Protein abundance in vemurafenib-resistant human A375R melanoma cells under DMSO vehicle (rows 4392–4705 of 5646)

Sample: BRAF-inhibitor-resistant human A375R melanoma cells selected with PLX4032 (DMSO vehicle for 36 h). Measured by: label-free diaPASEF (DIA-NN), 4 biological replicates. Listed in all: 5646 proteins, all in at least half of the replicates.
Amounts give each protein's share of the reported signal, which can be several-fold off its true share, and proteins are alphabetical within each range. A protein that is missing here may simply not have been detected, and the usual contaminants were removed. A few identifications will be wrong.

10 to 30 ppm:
ABCB7
ABCC4
ACAD8
ACOX1
ACP6
ACTR6
ADAT1
AGPAT3
AKAP17A
ALDH1L2
ANKH
APOBEC3F
ARFGAP3
ARG2
ARHGAP5
ARID1B
ARL6
ARMC8
ARPC1A
ARRB2
ATG5
AURKA
BACC1
BCS1L
BDH1
BDH2
BIRC2
BNIP2
BORCS7
BRD7
BRMS1L
C19orf47
C8orf82
CADM1
CAMK2G
CBLL1
CCDC93
CD47
CDC37L1
CDC45
CDCA8
CDK5RAP1
CDK8
CEP131
CHPF
CHST14
CLDND1
COMMD10
COQ9
CRYZL1
CWF19L2
CYP20A1
DENND10
DEPDC7
DHRS1
DHRS4
DHRS7B
DHX34
DIAPH3
DLGAP5
DMAC2
DNAJC10
DPCD
DTX3L
DUSP11
ECD
EDRF1
EEF1AKMT2
EHHADH
EIF2AK4
ENDOG
EP400
EPHA3
ERCC3
ERGIC2
ERRFI1
EYA1
FADS1
FAM241A
FARS2
FBXL20
FBXO11
FBXO28
FBXO30
FHL2
FHL3
FIRRM
FMR1
FNDC3A
FOCAD
FOXRED1
FPGT
FUCA1
FXN
GATC
GBP2
GGT7
GNB1L
GOLGA5
GORAB
GOSR2
GPC6
GPR180
GRAMD1B
GSTM1
GTF2H3
HAUS2
HDHD2
HELZ
HIF1AN
HMG20A
IFT22
IFT81
IGSF8
INPP5K
ISCU
ISG15
ITSN2
IVNS1ABP
KBTBD4
KEAP1
KIF20A
KIF3B
KIFC1
KYAT3
LDLRAP1
LIMCH1
LMAN2L
LRRC41
LRRC57
LSM7
LYSMD2
MAN1B1
MAP7D3
MAPRE2
MBD1
MCL1
MCM3AP
MED28
MFN1
MGAT1
MIB1
MICAL3
MKLN1
MPC2
MRC2
MRPS24
MTFR1
MTMR14
MXRA7
MYO5A
NAA30
NAA35
NAA80
NAPRT
NBAS
NDOR1
NF1
NHSL1
NOCT
NOP10
NOTCH2
NQO2
NR3C1
NSMCE2
NT5DC2
NTAN1
NUDT15
NUDT9
NUF2
ORC6
OSTM1
OTUD4
PAAF1
PAFAH2
PALS1
PAPOLG
PARVB
PAXX
PCCB
PCF11
PEX5
PHF8
PIP5K1A
PITHD1
PLPP6
PMF1
PNISR
PNPLA2
POLE2
POMGNT2
PPP1R12C
PRPSAP1
PTAR1
PTPN14
QRSL1
RABL3
RAPGEF6
RASAL2
RDH10
RDH14
RELCH
REPS1
RIC1
RINT1
RIPK2
RMND5A
RNF121
RNF25
ROBO1
RP9
RPP14
RRP36
RUSF1
SAMD4B
SAP30
SCAMP2
SCO1
SCO2
SCRN2
SEC14L4
SEC24B
SFN
SFRP1
SGF29
SGTB
SH2B3
SH3BP5L
SIL1
SIRT1
SIRT6
SLC30A5
SLC35F6
SLC39A14
SLCO4A1
SLITRK6
SMARCAD1
SMYD2
SPAG5
SPDL1
SPECC1L
STARD13
STAT6
STK39
SUDS3
SYNE3
SYNJ2
TAF4
TAF5L
TAX1BP1
TBC1D9B
TIMM29
TIMP1
TMA7
TMEM106B
TMEM161B
TMEM209
TMEM65
TNFRSF10A
TNFRSF10B
TNIP1
TNS2
TOM1L1
TONSL
TPCN1
TRAF2
TRAFD1
TRAPPC12
TRAPPC5
TRIM11
TRIM26
TRIM32
TSEN54
TTC19
TUBGCP4
TXNL4B
TXNRD2
UACA
UBAC2
UBAP1
UBL7
UBR2
UCK1
UIMC1
UNG
UQCC4
URI1
USP13
USP28
USP36
USP8
USP9Y
UTP23
UVRAG
UXS1
VIPAS39
VPS18
VPS26C
VPS37C
VSNL1
WDCP
WDR13
ZC3H7B
ZCCHC3
ZEB1
ZFPL1
ZMIZ1/ZMIZ2
ZNF148
ZNF324/ZNF324B
ZNF800
ZNF830
ZNG1A
ZSWIM8
ZWINT